Zmym1 Zinc finger, MYM domain containing 1 in Mus musculus

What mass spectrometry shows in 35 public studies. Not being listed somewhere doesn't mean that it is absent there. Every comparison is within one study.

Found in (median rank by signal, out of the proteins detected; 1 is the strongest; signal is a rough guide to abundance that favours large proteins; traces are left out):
* ML-1 cells	rank 2600 of 7000 (1 study)
* embryonic stem cells	rank 2400 of 5000 (11 studies, middle half 2000 to 2500)
* testis	rank 3300 of 8900 (2 studies, 2400 to 4300)
* Th17 cells	rank 2900 of 6000 (1 study)
* spermatogonia	rank 2600 of 4600 (1 study)
* pluripotent stem cells	rank 3200 of 7000 (1 study)
* mini-oocytes	rank 3500 of 6000 (1 study)
* B cells	rank 4000 of 7500 (1 study)
* CGR8 cells	rank 3600 of 6000 (1 study)
* gastruloids	rank 3300 of 5000 (1 study)
* posterior presomitic mesoderm	rank 4300 of 7400 (1 study)
* NIH-3T3 cells	rank 4100 of 6800 (1 study)
* lymph node T cells	rank 4300 of 7000 (1 study)
* IMG microglial cells	rank 4700 of 8100 (1 study)
* CD8+ T cells	rank 4500 of 7300 (2 studies, 4500 to 4600)
* anterior presomitic mesoderm	rank 4700 of 7500 (1 study)
* somites	rank 4900 of 7500 (1 study)
* blood progenitor cells	rank 5400 of 8300 (1 study)

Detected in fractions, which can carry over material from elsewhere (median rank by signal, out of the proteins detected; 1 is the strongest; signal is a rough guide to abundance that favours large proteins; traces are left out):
* embryonic stem cells, chromatin	rank 680 of 6100 (2 studies, 420 to 930)

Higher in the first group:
* primary B cells from mouse lymph nodes | activated vs naive | 2.8x (n=3)
* B cells purified from lymph nodes of adult C57BL/6 mice | anti-CD40 + IL-4 (40 h) vs naive | 1.8x (n=3)
* B cells purified from lymph nodes of adult C57BL/6 mice | anti-IgM (40 h) vs naive | 2.7x (n=3)
* B cells purified from lymph nodes of adult C57BL/6 mice | anti-IgM + anti-CD40 (40 h) vs naive | 3.1x (n=3)
* B cells purified from lymph nodes of adult C57BL/6 mice | anti-IgM + anti-CD40 + IL-4 (40 h) vs naive | 3.8x (n=3)
* B cells purified from lymph nodes of adult C57BL/6 mice | anti-IgM + IL-4 (40 h) vs naive | 4x (n=3)
* CD8+ T cells from wild-type mice | CD3/CD28 stimulation for 48 h vs not stimulated, Foxk1 knockout | 2.5x (n=4)
* mouse E14Tg2a embryonic stem cells | 2iL to serum/LIF for 1 day vs 2iL | 1.7x (n=3)
* RAW264.7-Dox-Cas9 mouse macrophage cells with Cas9 induced by doxycycline | Psmb7 knockout vs ROSA control knockout, both stimulated with LPS | 2.3x (n=3)

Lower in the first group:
* primary B cells from mouse lymph nodes | MYCi361 vs untreated, both activated | 1.8x (n=3)
* splenic CD23+ B cells from mice, purified and stimulated in vitro | TLR9 ligand added vs none, in wild-type B cells stimulated with anti-IgM and anti-CD40 | 1.6x (n=4)
* splenic CD23+ B cells from mice, purified and stimulated in vitro | TLR9 ligand added vs none, in Rock1 knockout B cells stimulated with anti-IgM and anti-CD40 | 1.6x (n=4)
* mouse Ba/F3 cells expressing FLT3-ITD with the insertion in the juxtamembrane domain | quizartinib (24 h) vs untreated | 2.2x (n=4)
* mouse embryonic stem cells (E14TG2a) differentiated towards epiblast-like cells | 72 h of epiblast-like cell induction vs untreated | 1.5x (n=4)
* epiblast-like cells differentiated for 48 h from mouse J1 embryonic stem cells vs naive mouse J1 embryonic stem cells cultured in 2i/LIF | epiblast-like cells (48 h differentiation) vs naive embryonic stem cells, both wild type | 2.7x (n=3)
* RAW264.7-Dox-Cas9 mouse macrophage cells with Cas9 induced by doxycycline | LPS vs untreated, in ROSA control knockout cells | 2.5x (n=3)

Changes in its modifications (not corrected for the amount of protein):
* S48 phosphorylation (A2A7T8): mouse embryonic stem cells grown in SILAC medium | etoposide (0.5 µM, 4 h) vs untreated | 1.6x higher (n=2)